Head metabolites after glial Ak1 knockdown in Drosophila melanogaster (HILIC, positive mode)

Adenylate kinase 1 (Ak1) was knocked down by RNAi in glia, and whole adult heads were compared with those of control flies. Adenylate kinases interconvert ATP and AMP with two ADP and help set cellular adenine nucleotide and adenosine levels. This comparison was made without the human alpha-synuclein used elsewhere in the study.

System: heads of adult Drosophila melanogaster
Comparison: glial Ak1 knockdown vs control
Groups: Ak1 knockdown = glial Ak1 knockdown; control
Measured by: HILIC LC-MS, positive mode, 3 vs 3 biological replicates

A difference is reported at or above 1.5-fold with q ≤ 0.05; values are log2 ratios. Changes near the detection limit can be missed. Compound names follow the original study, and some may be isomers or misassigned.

Of 262 compounds compared, 16 were higher and 15 lower in “Ak1 knockdown” than in “control”.

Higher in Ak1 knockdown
name	log2_ratio	consistent_replicates	q
GlcCer 18:1;O2/20:0	+3.2	3/3	0.001
Hydroxyproline	+2.2	3/3	0.02
Kynurenic acid	+1.9	3/3	0.0007
N-Acetylserotonin	+1.8	3/3	0.002
Hexose	+1.7	3/3	0.0003
N2,N2-Dimethylguanosine	+1.6	3/3	0.02
Sucrose	+1.6	3/3	0.03
GlcCer 18:1;O2/18:0	+1.3	3/3	0.0007
Adenosine	+1.3	3/3	0.003
Putrescine	+1.2	3/3	0.004
1-Methylhistamine	+1.0	3/3	0.003
beta-Alanine	+1.0	3/3	0.0009
Xanthosine	+0.9	3/3	0.04
Heme	+0.9	3/3	0.02
3-Methylhistidine	+0.7	3/3	0.005
N-Monomethylarginine	+0.6	3/3	0.02

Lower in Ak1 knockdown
molecule	log2_ratio	consistent_replicates	q
N-Acetylaspartic acid	-3.0	3/3	0.001
Tyrosine	-2.4	3/3	0.01
CAR 3:0	-1.6	3/3	0.007
5-Methoxytryptophol	-1.3	3/3	0.02
N-Acetylhistidine	-1.2	3/3	0.001
Biopterin	-1.0	3/3	0.0003
N-Acetylgalactosamine	-1.0	3/3	0.001
Aspartic acid	-0.9	3/3	0.02
LPE 15:0	-0.8	3/3	0.009
Isoxanthopterin	-0.7	3/3	0.004
PE 34:0	-0.7	3/3	0.006
PC P-34:2 or PC O-34:3	-0.7	3/3	0.01
Xanthopterin	-0.6	3/3	0.008
1-Methyladenosine	-0.6	3/3	0.008

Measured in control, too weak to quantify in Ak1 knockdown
compound	replicates_detected
Serotonin	3/3

Glucosylceramides, adenosine, N-acetylserotonin and putrescine rise with the knockdown, and the rises in glucosylceramides, N-acetylserotonin and putrescine also appear when the knockdown is made in alpha-synuclein flies. Serotonin was not detected in knockdown heads. Hexose is also higher in alpha-synuclein flies without the knockdown, so it may reflect feeding or background rather than Ak1.